**Effect of 0.22 µm filtration on the human saliva proteome**

Pooled stimulated whole saliva from healthy volunteers was centrifuged and then passed through a 0.22 µm polyethersulfone syringe filter, a common way to sterilize saliva for microbiological and cell-culture work. It was compared with the same saliva after centrifugation alone.

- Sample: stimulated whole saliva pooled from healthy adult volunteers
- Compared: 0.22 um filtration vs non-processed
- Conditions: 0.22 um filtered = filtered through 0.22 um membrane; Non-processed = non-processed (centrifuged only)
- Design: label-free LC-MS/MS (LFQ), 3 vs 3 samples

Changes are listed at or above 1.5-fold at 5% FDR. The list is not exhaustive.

Of 182 proteins tested, 9 were higher and 47 lower in “0.22 um filtered” than in “Non-processed”.

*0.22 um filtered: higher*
LEG1 (Protein LEG1 homolog): 6.7-fold; TF (Serotransferrin): 5.4-fold; ALB (Albumin): 5.4-fold; HP (Haptoglobin): 3.4-fold; IGKC (Immunoglobulin kappa constant): 3.3-fold; AZGP1 (Zinc-alpha-2-glycoprotein): 3.2-fold; IGLC2/IGLC3/IGLC6 (Immunoglobulin lambda constant 2): 3-fold; TALDO1 (Transaldolase): 2.3-fold; CRISP3 (Cysteine-rich secretory protein 3): 2.2-fold.

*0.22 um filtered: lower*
KRT13 (Keratin, type I cytoskeletal 13): 340-fold; KRT4 (Keratin, type II cytoskeletal 4): 140-fold; H2BC12/H2BC11/H2BC12L/… (Histone H2B type 1-K): 130-fold; STATH (Statherin): 60-fold; KRT6C (Keratin, type II cytoskeletal 6C): 35-fold; ANXA1 (Annexin A1): 34-fold; HSPB1 (Heat shock protein beta-1): 28-fold; CTSG (Cathepsin G): 28-fold; TGM3 (Protein-glutamine gamma-glutamyltransferase E): 26-fold; KRT6A (Keratin, type II cytoskeletal 6A): 22-fold; LYZ (Lysozyme C): 14-fold; PRDX1 (Peroxiredoxin-1): 11-fold; DEFA1/DEFA3 (Neutrophil defensin 1): 6.2-fold; H2AC18/H2AC20/H2AC11/… (Histone H2A type 2-A): 6.1-fold; ECM1 (Extracellular matrix protein 1): 5.2-fold; ADH7 (All-trans-retinol dehydrogenase [NAD(+)] ADH7): 4.9-fold; CLIC1 (Chloride intracellular channel protein 1): 4-fold; ERO1A (ERO1-like protein alpha): 3.8-fold; PKM (Pyruvate kinase PKM): 2.9-fold; AZU1 (Azurocidin): 2.5-fold; BPIFB1 (BPI fold-containing family B member 1): 2-fold.

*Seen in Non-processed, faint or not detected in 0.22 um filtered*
DSP (Desmoplakin): 3/3 replicates; PKP1 (Plakophilin-1): 3/3 replicates; JUP (Junction plakoglobin): 3/3 replicates; H4C1 (Histone H4): 3/3 replicates; H3C1/H3-3A/H3C15/… (Histone H3.1): 3/3 replicates; S100A14 (Protein S100-A14): 3/3 replicates; TUBB4B/TUBB4A (Tubulin beta-4B chain): 3/3 replicates; AHNAK (Neuroblast differentiation-associated protein AHNAK): 3/3 replicates.
SLPI (Antileukoproteinase): 3/3 replicates; EVPL (Envoplakin): 3/3 replicates; EEF1A1/EEF1A1P5/EEF1A2 (Elongation factor 1-alpha 1): 3/3 replicates; EIF4A2/EIF4A1 (Eukaryotic initiation factor 4A-II): 3/3 replicates; GBP6 (Guanylate-binding protein 6): 3/3 replicates; EEF1G (Elongation factor 1-gamma): 3/3 replicates; ANXA3 (Annexin A3): 3/3 replicates; TGM1 (Protein-glutamine gamma-glutamyltransferase K): 3/3 replicates.
CRYAB (Alpha-crystallin B chain): 3/3 replicates; TMPRSS11B (Transmembrane protease serine 11B): 3/3 replicates; KRT15 (Keratin, type I cytoskeletal 15): 3/3 replicates; SCEL (Sciellin): 3/3 replicates; RAB10/RAB15/RAB8A/… (Ras-related protein Rab-10): 3/3 replicates; CLTC (Clathrin heavy chain 1): 3/3 replicates; POF1B (Protein POF1B): 3/3 replicates; APRT (Adenine phosphoribosyltransferase): 3/3 replicates.
RPL7 (Large ribosomal subunit protein uL30): 3/3 replicates; NIBAN2 (Protein Niban 2): 3/3 replicates.

Filtration strongly depletes oral epithelial keratins (KRT13 and KRT4 over 100-fold) and histones. It also depletes neutrophil proteins such as cathepsin G, defensin 1 and azurocidin, and the desmosome proteins desmoplakin, plakophilin-1 and plakoglobin were not detected afterwards, all consistent with retention of shed cells and debris on the filter. Some secreted salivary proteins also fall sharply, notably statherin and lysozyme. Albumin, serotransferrin and immunoglobulins rise, likely reflecting a larger share of the remaining protein rather than any gain.